Title: Homo sapiens SLC46A1 (Proton-coupled folate transporter)

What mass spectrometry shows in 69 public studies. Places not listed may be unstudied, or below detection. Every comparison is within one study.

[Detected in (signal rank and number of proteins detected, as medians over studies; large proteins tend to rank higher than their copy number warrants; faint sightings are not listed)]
  jejunal enterocytes: rank 1400 of 6200 (1 study)
  jejunal mucosa: rank 1800 of 6400 (1 study)
  hepatocyte-like cells: rank 1500 of 3300 (1 study)
  iPSC-derived dopaminergic neurons: rank 3000 of 8800 (1 study)
  thoracic aorta: rank 2900 of 6800 (1 study)
  liver: rank 2500 of 4800 (2 studies, 1900 to 3000)
  hepatic progenitor cells: rank 2300 of 3400 (1 study)
  iPSC-derived macrophages: rank 3900 of 9100 (1 study)
  Caco-2 cells: rank 2800 of 4500 (3 studies, 2400 to 3600)
  sperm: rank 3100 of 5000 (1 study)
  hepatocytes: rank 3400 of 5100 (1 study)
  Huh7 cells (Homo sapiens with Severe acute respiratory syndrome coronavirus 2): rank 4300 of 7600 (1 study)
  HepG2 cells: rank 4400 of 7400 (6 studies, 1100 to 5500)
  Huh7 cells: rank 4900 of 7900 (6 studies, 3900 to 7400)
  cervical squamous cell carcinoma cells: rank 4400 of 6300 (1 study)
  iPSC-derived retinal pigment epithelium: rank 4800 of 7600 (1 study)
  H441 cells: rank 4800 of 7600 (1 study)
  LNCaP cells: rank 4400 of 6300 (2 studies, 4200 to 4700)
  293T cells (Homo sapiens with Severe acute respiratory syndrome coronavirus 2): rank 4900 of 7600 (1 study)
  293T cells: rank 4900 of 7600 (1 study)
  prostate cancer cells: rank 6000 of 9600 (1 study)
  HEK293 cells: rank 5800 of 8800 (4 studies, 5100 to 7600)
  T-REx-293 cells: rank 6100 of 8900 (1 study)
  A549 cells: rank 6300 of 9300 (3 studies, 4400 to 6300)

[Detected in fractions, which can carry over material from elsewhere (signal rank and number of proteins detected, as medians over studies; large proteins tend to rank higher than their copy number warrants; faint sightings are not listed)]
  amniotic fluid, extracellular vesicles: rank 340 of 3400 (3 studies, 320 to 480)
  A549 cells, late endosomes (Homo sapiens with Influenza A virus): rank 490 of 7200 (1 study)
  Caco-2 cells, extracellular vesicles: rank 380 of 1700 (1 study)
  T128 cells, cell surface: rank 520 of 2800 (1 study)
  A549 cells, early endosomes (Homo sapiens with Influenza A virus): rank 1100 of 7400 (1 study)

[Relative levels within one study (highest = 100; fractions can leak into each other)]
  HCC1419 cells 100, BT-20 cells 83, HCC38 cells 77, HCC1143 cells 71, down to T47D cells 56
  Kupffer cells 100, hepatocytes 80, liver sinusoidal endothelial cells 6
  Caco-2 cells membranes 100, PNT2 cells membranes 12
  fractions of MDA-MB-231 cells: large extracellular vesicles 100, small extracellular vesicles 63, motile vesicles 51, blebbisomes 49

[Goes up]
  22Rv1 prostate cancer cells vs benign RWPE-1 cells, both in MEM [human 22Rv1 prostate cancer cells vs human RWPE-1 benign prostate epithelial cells]: quantified only in 22Rv1 (n=3)
  LYSET knockout vs wild type [lysosomes purified from human HEK293T cells]: 2.2x (n=3)
  induced hepatocytes vs iPSCs, both control [induced hepatocytes differentiated from human iPSCs in culture vs human induced pluripotent stem cells]: quantified only in iHep control (n=5)
  day 17 of differentiation vs day 0 [human induced pluripotent stem cells differentiated into keratinocytes in culture]: quantified only in Day 17 (n=5)
  day 7 of differentiation vs day 0 iPSCs [human Ff-I01 iPSCs differentiated into hepatocyte-like cells in 2D culture]: 1.5x (n=3)
  day 9 of differentiation vs day 0 iPSCs [human Ff-I01 iPSCs differentiated into hepatocyte-like cells in 2D culture]: 2.9x (n=3)
  day 11 of differentiation vs day 0 iPSCs [human Ff-I01 iPSCs differentiated into hepatocyte-like cells in 2D culture]: 7x (n=3)
  day 13 of differentiation vs day 0 iPSCs [human Ff-I01 iPSCs differentiated into hepatocyte-like cells in 2D culture]: 16x (n=3); this study has 2 more such comparisons
  apical-out suspension culture vs Matrigel culture, both in differentiation medium for 6 days [human jejunal enteroids derived from adult stem cells]: 8.2x (n=4)
  hepatocellular carcinoma tumor vs adjacent non-tumor tissue [liver tissue from patients with hepatocellular carcinoma]: 2x (n=124)
  LNCaP prostate cancer cells vs benign RWPE-1 cells, both in MEM [human LNCaP prostate cancer cells vs human RWPE-1 benign prostate epithelial cells]: quantified only in LNCaP (n=3)
  compound T (48 h) vs DMSO [human LNCaP cells]: 1.8x (n=3)
  DOT1L inhibitor plus EZH2 inhibitor vs DMSO [human OCI-Ly18 diffuse large B cell lymphoma cells]: 1.7x (n=4)
  doxycycline-induced CDS2 knockout vs DMSO vehicle [human OMM2.5 uveal melanoma cells expressing Cas9 with a doxycycline-inducible CDS2 sgRNA]: 1.5x (n=3)
  5 uM brequinar (24 h) vs DMSO [human PaTu-8988T pancreatic cancer cells]: 1.4x (n=3)
  day 18 vs day 0 of neuronal induction, 2D culture [human ReNcell neural stem cells differentiated into neurons]: 1.6x (n=2)
  10 µM TBBPA vs DMSO (8 days) [in vitro differentiated human SGBS adipocytes]: 1.9x (n=4)
  10 µM TCBPA vs DMSO (8 days) [in vitro differentiated human SGBS adipocytes]: 1.6x (n=4)
  EZH2 inhibitor vs DMSO [human SU-DHL-6 diffuse large B cell lymphoma cells]: 1.7x (n=4)
  DOT1L inhibitor plus EZH2 inhibitor vs DMSO [human SU-DHL-6 diffuse large B cell lymphoma cells]: 1.7x (n=4)
  2% DMSO vs N2B27 medium without DMSO [human naive pluripotent stem cells differentiated in 2D culture toward trophectoderm]: 2.4x

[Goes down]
  term vs second trimester gestation [extracellular vesicles isolated from human amniotic fluid]: 16x (n=6)
  HNF4A DNA-binding domain deletion vs wild type, at day 16 [immature hepatocytes (day 16 of differentiation) derived from human embryonic stem cells]: 1.6x (n=4)
  iPSC 201B7 vs parental dermal fibroblasts [human induced pluripotent stem cells 201B7 vs human dermal fibroblasts HDF1388 in culture]: 2.1x (n=3)
  day 3 of neuronal differentiation vs undifferentiated iPSCs [human KOLF2.1J iPSCs differentiated into neurons in culture]: 5.1x (n=5)
  day 7 of neuronal differentiation vs undifferentiated iPSCs [human KOLF2.1J iPSCs differentiated into neurons in culture]: 2.3x (n=5)
  day 10 of neuronal differentiation vs undifferentiated iPSCs [human KOLF2.1J iPSCs differentiated into neurons in culture]: 2.4x (n=5)
  day 14 of neuronal differentiation vs undifferentiated iPSCs [human KOLF2.1J iPSCs differentiated into neurons in culture]: 2.6x (n=5)
  CL1-5 cell line vs CL1-0 cell line [membrane proteins from human lung adenocarcinoma cell lines]: 2.1x (n=3)
  M1 polarization (LPS + IFN-gamma) vs M2 polarization (IL-4 + IL-13) [in vitro polarized macrophages derived from blood monocytes of healthy donors]: 4.5x (n=3)
  1 nM R1881 for 14 h vs DMSO [human VCaP prostate cancer cells after 2 days in hormone-deprived medium]: 1.6x (n=3)

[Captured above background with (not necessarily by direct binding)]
  biotinylated glycoproteins vs non-biotinylated background, TECPR2 mutant cells [cell surface of human 293T cells]: quantified only in MUT surface (n=4)
  with hydroxylamine vs without hydroxylamine [acyl-biotin exchange pull-downs from human HEK293T cells]: quantified only in with hydroxylamine (n=2)

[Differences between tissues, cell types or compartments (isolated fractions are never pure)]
  late vs early endosomes, infected without amphotericin B [Homo sapiens A549 cells]: 2.8x higher (n=3)
  liver sinusoidal endothelial cells vs hepatocytes [Homo sapiens]: 11x lower (n=3)

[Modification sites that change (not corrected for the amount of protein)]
  K10 ubiquitylation (GlyGly on lysine) (Q96NT5): atrial fibrillation vs sinus rhythm [left atrial appendage tissue of patients undergoing cardiac valve surgery]: 2x higher (n=3)
  S458 phosphorylation (Q96NT5): 10% serum (10 min) vs untreated [human cardiac myocytes (HCM) in culture]: 8.1x higher (n=4)
  S458 phosphorylation (Q96NT5): cisplatin for 24 h vs untreated, V5-CT45 cells [human OVCAR5 ovarian cancer cells]: 1.9x lower (n=4)
  S458 phosphorylation (Q96NT5): vvDD-IL2 vaccinia virus infection vs mock [human PANC-1 pancreatic carcinoma cells]: 1.3x higher (n=4)
  S458 phosphorylation (Q96NT5): 10 µM ALGERNON (72 h) vs untreated [human U251 glioblastoma cells]: 1.8x higher (n=4)